== Small-molecule content of WM47 human melanoma xenograft tumors in mice on a control diet ==

WM47 is a BRAF-mutant human melanoma cell line. It was grown as xenografts in immunocompromised mice fed a standard control diet. Whole tumors were homogenized in ethanol/phosphate buffer, and amino acids, biogenic amines, organic acids, fatty acids and bile acids were quantified with a targeted kit panel in positive ion mode.

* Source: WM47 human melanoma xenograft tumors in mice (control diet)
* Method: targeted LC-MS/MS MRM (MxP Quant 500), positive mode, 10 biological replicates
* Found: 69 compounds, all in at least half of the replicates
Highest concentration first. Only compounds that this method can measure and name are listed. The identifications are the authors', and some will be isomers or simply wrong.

metabolite	detected_in
Lactic acid	10/10
Taurine	10/10
Glutamic acid	10/10
Glycine	10/10
Alanine	10/10
Proline	10/10
Serine	10/10
Aspartic acid	10/10
Cysteine	10/10
Glutamine	10/10
Threonine	10/10
Lysine	10/10
Valine	10/10
Leucine	10/10
Oleic acid	10/10
Tyrosine	10/10
Phenylalanine	10/10
Histidine	10/10
Isoleucine	10/10
Asparagine	10/10
Choline	10/10
Creatinine	10/10
Methionine	10/10
Citrulline	10/10
Succinic acid	10/10
Hypoxanthine	10/10
beta-Alanine	10/10
Arginine	10/10
Tryptophan	10/10
Ornithine	10/10
Arachidonic acid	10/10
Putrescine	8/10
trans-4-Hydroxyproline	10/10
Xanthine	10/10
2-Aminoadipic acid	10/10
Spermidine	8/10
DHA	10/10
3-Hydroxyglutaric acid	10/10
Linoleic acid	10/10
Spermine	10/10
2-Aminobutyric acid	10/10
FA 21:1	10/10
GABA	10/10
FA 20:2	10/10
Histamine	10/10
Homocysteine	10/10
1-Methylhistidine	10/10
3-Methylhistidine	10/10
Dimethylarginine	10/10
5-Aminopentanoic acid	10/10
Proline betaine	10/10
cis-Aconitic acid	10/10
Methionine sulfoxide	10/10
Eicosatrienoic acid	10/10
Phenylacetylglycine	10/10
Indoxyl sulfate	10/10
Sarcosine	10/10
Anserine	10/10
Betaine	5/10
p-Cresol sulfate	10/10
Carnosine	10/10
SDMA	10/10
Cystine	9/10
Serotonin	10/10
Homoarginine	10/10
Taurocholic acid	10/10
Tauromuricholic acid	10/10
3-Aminobutyric acid	10/10
Taurodeoxycholic acid	10/10

Lactic acid dominates, as expected for a glycolytic tumor, followed by taurine, glutamic acid, glycine and alanine. The xenograft holds mouse stroma and blood, so host-derived metabolites such as taurine-conjugated bile acids also appear at trace levels.